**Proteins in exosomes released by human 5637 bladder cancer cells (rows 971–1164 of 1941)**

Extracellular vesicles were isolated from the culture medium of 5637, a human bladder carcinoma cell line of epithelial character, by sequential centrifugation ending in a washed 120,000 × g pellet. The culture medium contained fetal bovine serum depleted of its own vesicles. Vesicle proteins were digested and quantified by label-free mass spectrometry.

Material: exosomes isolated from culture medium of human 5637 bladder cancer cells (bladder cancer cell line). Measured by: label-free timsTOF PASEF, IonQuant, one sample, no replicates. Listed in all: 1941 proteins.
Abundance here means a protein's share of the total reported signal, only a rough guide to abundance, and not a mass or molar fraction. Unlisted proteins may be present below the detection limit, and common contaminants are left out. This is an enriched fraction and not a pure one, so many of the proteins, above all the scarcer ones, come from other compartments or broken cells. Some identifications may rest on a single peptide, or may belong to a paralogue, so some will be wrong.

| Gene | Description | Share (%) |
| --- | --- | --- |
| GDA | Guanine deaminase | 0.018 |
| PLXNA1 | Plexin-A1 | 0.018 |
| ACOT7 | Cytosolic acyl coenzyme A thioester hydrolase | 0.018 |
| FEN1 | Flap endonuclease 1 | 0.018 |
| SGTA | Small glutamine-rich tetratricopeptide repeat-containing protein alpha | 0.018 |
| HNRNPDL | Heterogeneous nuclear ribonucleoprotein D-like | 0.018 |
| KHDRBS1 | KH domain-containing, RNA-binding, signal transduction-associated protein 1 | 0.018 |
| CDKAL1 | Threonylcarbamoyladenosine tRNA methylthiotransferase | 0.018 |
| EIF4H | Eukaryotic translation initiation factor 4H | 0.018 |
| DBN1 | Drebrin | 0.018 |
| RER1 | Protein RER1 | 0.018 |
| THOC2 | THO complex subunit 2 | 0.018 |
| GTF2F1 | General transcription factor IIF subunit 1 | 0.018 |
| PTPRF | Receptor-type tyrosine-protein phosphatase F | 0.018 |
| ARG1 | Arginase-1 | 0.018 |
| MET | Hepatocyte growth factor receptor | 0.018 |
| EWSR1 | RNA-binding protein EWS | 0.018 |
| FRYL | Protein furry homolog-like | 0.018 |
| SLC39A14 | Metal cation symporter ZIP14 | 0.018 |
| SH3GL1 | Endophilin-A2 | 0.018 |
| BLVRB | Flavin reductase (NADPH) | 0.018 |
| PGLS | 6-phosphogluconolactonase | 0.018 |
| TEX10 | Testis-expressed protein 10 | 0.018 |
| ROCK2 | Rho-associated protein kinase 2 | 0.018 |
| MASP2 | Mannan-binding lectin serine protease 2 | 0.018 |
| RBBP4 | Histone-binding protein RBBP4 | 0.018 |
| MCM7 | DNA replication licensing factor MCM7 | 0.018 |
| GLRX3 | Glutaredoxin-3 | 0.018 |
| HARS1 | Histidine--tRNA ligase, cytoplasmic | 0.018 |
| RPS11 | Small ribosomal subunit protein uS17 | 0.018 |
| EIF3J | Eukaryotic translation initiation factor 3 subunit J | 0.018 |
| PTP4A2 | Protein tyrosine phosphatase type IVA 2 | 0.017 |
| ARMC8 | Armadillo repeat-containing protein 8 | 0.017 |
| RBBP7 | Histone-binding protein RBBP7 | 0.017 |
| MTPN | Myotrophin | 0.017 |
| TAOK3 | Serine/threonine-protein kinase TAO3 | 0.017 |
| ACTR1A | Alpha-centractin | 0.017 |
| WASHC5 | WASH complex subunit 5 | 0.017 |
| THY1 | Thy-1 membrane glycoprotein | 0.017 |
| LUC7L3 | Luc7-like protein 3 | 0.017 |
| PRPF40A | Pre-mRNA-processing factor 40 homolog A | 0.017 |
| GSPT1 | Eukaryotic peptide chain release factor GTP-binding subunit ERF3A | 0.017 |
| AHCYL1 | S-adenosylhomocysteine hydrolase-like protein 1 | 0.017 |
| VASP | Vasodilator-stimulated phosphoprotein | 0.017 |
| UBXN1 | UBX domain-containing protein 1 | 0.017 |
| MYBBP1A | Myb-binding protein 1A | 0.017 |
| PSMB3 | Proteasome subunit beta type-3 | 0.017 |
| PPP6R3 | Serine/threonine-protein phosphatase 6 regulatory subunit 3 | 0.017 |
| IPO5 | Importin-5 | 0.017 |
| TMED7 | Transmembrane emp24 domain-containing protein 7 | 0.017 |
| HMGA1 | High mobility group protein HMG-I/HMG-Y | 0.017 |
| EIF6 | Eukaryotic translation initiation factor 6 | 0.017 |
| PIP4K2B | Phosphatidylinositol 5-phosphate 4-kinase type-2 beta | 0.017 |
| FABP5 | Fatty acid-binding protein 5 | 0.017 |
| ANK1 | Ankyrin-1 | 0.017 |
| VPS4A | Vacuolar protein sorting-associated protein 4A | 0.017 |
| SRRM1 | Serine/arginine repetitive matrix protein 1 | 0.017 |
| SYNCRIP | Heterogeneous nuclear ribonucleoprotein Q | 0.017 |
| ARPC1A | Actin-related protein 2/3 complex subunit 1A | 0.017 |
| TPD52L2 | Tumor protein D54 | 0.017 |
| PSMD12 | 26S proteasome non-ATPase regulatory subunit 12 | 0.017 |
| FARSA | Phenylalanine--tRNA ligase alpha subunit | 0.017 |
| PSMD11 | 26S proteasome non-ATPase regulatory subunit 11 | 0.017 |
| SLC17A9 | Voltage-gated purine nucleotide uniporter SLC17A9 | 0.017 |
| PERP | p53 apoptosis effector related to PMP-22 | 0.017 |
| RABGAP1 | Rab GTPase-activating protein 1 | 0.017 |
| SNRNP70 | U1 small nuclear ribonucleoprotein 70 kDa | 0.017 |
| NPTN | Neuroplastin | 0.017 |
| ANO6 | Anoctamin-6 | 0.017 |
| LGALS3 | Galectin-3 | 0.017 |
| ITGA5 | Integrin alpha-5 | 0.017 |
| EFHD2 | EF-hand domain-containing protein D2 | 0.017 |
| GFUS | GDP-L-fucose synthase | 0.017 |
| PNN | Pinin | 0.017 |
| USP24 | Ubiquitin carboxyl-terminal hydrolase 24 | 0.017 |
| MAP4 | Microtubule-associated protein 4 | 0.017 |
| PTBP1 | Polypyrimidine tract-binding protein 1 | 0.017 |
| SNRPD3 | Small nuclear ribonucleoprotein Sm D3 | 0.016 |
| ACADVL | Very long-chain specific acyl-CoA dehydrogenase, mitochondrial | 0.016 |
| LTA4H | Leukotriene A-4 hydrolase | 0.016 |
| CAP2 | Adenylyl cyclase-associated protein 2 | 0.016 |
| GLG1 | Golgi apparatus protein 1 | 0.016 |
| SLC30A1 | Proton-coupled zinc antiporter SLC30A1 | 0.016 |
| GPX1 | Glutathione peroxidase 1 | 0.016 |
| TARDBP | TAR DNA-binding protein 43 | 0.016 |
| AHSA1 | Activator of 90 kDa heat shock protein ATPase homolog 1 | 0.016 |
| CRYZ | Quinone oxidoreductase | 0.016 |
| PLSCR1 | Phospholipid scramblase 1 | 0.016 |
| FAM120A | Constitutive coactivator of PPAR-gamma-like protein 1 | 0.016 |
| BRI3BP | BRI3-binding protein | 0.016 |
| CDK4 | Cyclin-dependent kinase 4 | 0.016 |
| GET3 | ATPase GET3 | 0.016 |
| TCERG1 | Transcription elongation regulator 1 | 0.016 |
| MAPK1 | Mitogen-activated protein kinase 1 | 0.016 |
| PRPS1 | Ribose-phosphate pyrophosphokinase 1 | 0.016 |
| PRKACA | cAMP-dependent protein kinase catalytic subunit alpha | 0.016 |
| KDELR1 | ER lumen protein-retaining receptor 1 | 0.016 |
| DDX1 | ATP-dependent RNA helicase DDX1 | 0.016 |
| HEBP1 | Heme-binding protein 1 | 0.016 |
| MCM6 | DNA replication licensing factor MCM6 | 0.016 |
| PPIG | Peptidyl-prolyl cis-trans isomerase G | 0.016 |
| SLC1A3 | Excitatory amino acid transporter 1 | 0.016 |
| AK1 | Adenylate kinase isoenzyme 1 | 0.016 |
| COL6A3 | Collagen alpha-3(VI) chain | 0.016 |
| RAB32 | Ras-related protein Rab-32 | 0.016 |
| ITGA4 | Integrin alpha-4 | 0.016 |
| UBE2L3 | Ubiquitin-conjugating enzyme E2 L3 | 0.016 |
| SUMO2 | Small ubiquitin-related modifier 2 | 0.016 |
| NCCRP1 | F-box only protein 50 | 0.016 |
| RNH1 | Ribonuclease inhibitor | 0.016 |
| FUT8 | Alpha-(1,6)-fucosyltransferase | 0.016 |
| MCM3 | DNA replication licensing factor MCM3 | 0.016 |
| CMPK1 | UMP-CMP kinase | 0.016 |
| HTRA1 | Serine protease HTRA1 | 0.016 |
| CHMP1A | Charged multivesicular body protein 1a | 0.016 |
| MGAM2 | Probable maltase-glucoamylase 2 | 0.016 |
| FBL | rRNA 2'-O-methyltransferase fibrillarin | 0.016 |
| ROCK1 | Rho-associated protein kinase 1 | 0.016 |
| PSEN1 | Presenilin-1 | 0.016 |
| LAMB2 | Laminin subunit beta-2 | 0.015 |
| MGST1 | Microsomal glutathione S-transferase 1 | 0.015 |
| HERC4 | Probable E3 ubiquitin-protein ligase HERC4 | 0.015 |
| COPA | Coatomer subunit alpha | 0.015 |
| TTLL12 | Tubulin--tyrosine ligase-like protein 12 | 0.015 |
| IGF2R | Cation-independent mannose-6-phosphate receptor | 0.015 |
| GTPBP4 | GTP-binding protein 4 | 0.015 |
| SRRT | Serrate RNA effector molecule homolog | 0.015 |
| LRATD2 | Protein LRATD2 | 0.015 |
| STK10 | Serine/threonine-protein kinase 10 | 0.015 |
| SNRPD2 | Small nuclear ribonucleoprotein Sm D2 | 0.015 |
| PICALM | Phosphatidylinositol-binding clathrin assembly protein | 0.015 |
| EIF3M | Eukaryotic translation initiation factor 3 subunit M | 0.015 |
| PDLIM1 | PDZ and LIM domain protein 1 | 0.015 |
| ARL1 | ADP-ribosylation factor-like protein 1 | 0.015 |
| CACNA2D1 | Voltage-dependent calcium channel subunit alpha-2/delta-1 | 0.015 |
| SMARCA4 | SWI/SNF-related matrix-associated actin-dependent regulator of chromatin subfamily A member 4 | 0.015 |
| LRRC8A | Volume-regulated anion channel subunit LRRC8A | 0.015 |
| COL6A2 | Collagen alpha-2(VI) chain | 0.015 |
| TBK1 | Serine/threonine-protein kinase TBK1 | 0.015 |
| ARHGEF1 | Rho guanine nucleotide exchange factor 1 | 0.015 |
| STMN1 | Stathmin | 0.015 |
| DNAJA2 | DnaJ homolog subfamily A member 2 | 0.015 |
| HTATSF1 | 17S U2 SnRNP complex component HTATSF1 | 0.015 |
| SMPDL3B | Acid sphingomyelinase-like phosphodiesterase 3b | 0.015 |
| SRP72 | Signal recognition particle subunit SRP72 | 0.015 |
| HNRNPUL2 | Heterogeneous nuclear ribonucleoprotein U-like protein 2 | 0.015 |
| OSTF1 | Osteoclast-stimulating factor 1 | 0.015 |
| DAAM1 | Disheveled-associated activator of morphogenesis 1 | 0.015 |
| RAD23B | UV excision repair protein RAD23 homolog B | 0.015 |
| ADSL | Adenylosuccinate lyase | 0.015 |
| TRMT112 | Multifunctional methyltransferase subunit TRM112-like protein | 0.015 |
| IFITM1 | Interferon-induced transmembrane protein 1 | 0.015 |
| PDAP1 | 28 kDa heat- and acid-stable phosphoprotein | 0.015 |
| NASP | Nuclear autoantigenic sperm protein | 0.015 |
| PAFAH1B2 | Platelet-activating factor acetylhydrolase IB subunit alpha2 | 0.015 |
| ATG3 | Ubiquitin-like-conjugating enzyme ATG3 | 0.015 |
| NAA15 | N-alpha-acetyltransferase 15, NatA auxiliary subunit | 0.015 |
| TRAF2 | TNF receptor-associated factor 2 | 0.015 |
| HMGB3 | High mobility group protein B3 | 0.014 |
| BLVRA | Biliverdin reductase A | 0.014 |
| CDC37 | Hsp90 co-chaperone Cdc37 | 0.014 |
| CDC42BPB | Serine/threonine-protein kinase MRCK beta | 0.014 |
| F3 | Tissue factor | 0.014 |
| SEC11A | Signal peptidase complex catalytic subunit SEC11A | 0.014 |
| UMPS | Uridine 5'-monophosphate synthase | 0.014 |
| FKBP15 | FK506-binding protein 15 | 0.014 |
| COPS3 | COP9 signalosome complex subunit 3 | 0.014 |
| MICAL1 | [F-actin]-monooxygenase MICAL1 | 0.014 |
| BGN | Biglycan | 0.014 |
| CSNK2B | Casein kinase II subunit beta | 0.014 |
| HINT1 | Adenosine 5'-monophosphoramidase HINT1 | 0.014 |
| EIF2S1 | Eukaryotic translation initiation factor 2 subunit 1 | 0.014 |
| GFM2 | Ribosome-releasing factor 2, mitochondrial | 0.014 |
| PEPD | Xaa-Pro dipeptidase | 0.014 |
| MAP2K1 | Dual specificity mitogen-activated protein kinase kinase 1 | 0.014 |
| MSH6 | DNA mismatch repair protein Msh6 | 0.014 |
| HDGFL2 | Hepatoma-derived growth factor-related protein 2 | 0.014 |
| PTPN1 | Tyrosine-protein phosphatase non-receptor type 1 | 0.014 |
| TRIM25 | E3 ubiquitin/ISG15 ligase TRIM25 | 0.014 |
| KCTD12 | BTB/POZ domain-containing protein KCTD12 | 0.014 |
| MUC4 | Mucin-4 | 0.014 |
| ASPN | Asporin | 0.014 |
| TBCB | Tubulin-folding cofactor B | 0.014 |
| AP2S1 | AP-2 complex subunit sigma | 0.014 |
| SPINT2 | Kunitz-type protease inhibitor 2 | 0.014 |
| RAB27B | Ras-related protein Rab-27B | 0.014 |
| HABP2 | Factor VII-activating protease | 0.014 |
| EIF2A | Eukaryotic translation initiation factor 2A | 0.014 |
| PSMD5 | 26S proteasome non-ATPase regulatory subunit 5 | 0.014 |
| AP1G1 | AP-1 complex subunit gamma-1 | 0.014 |
| MCAM | Cell surface glycoprotein MUC18 | 0.014 |
| IGF1 | Insulin-like growth factor 1 | 0.014 |
| HBS1L | HBS1-like protein | 0.014 |
| SERPINB6 | Serpin B6 | 0.014 |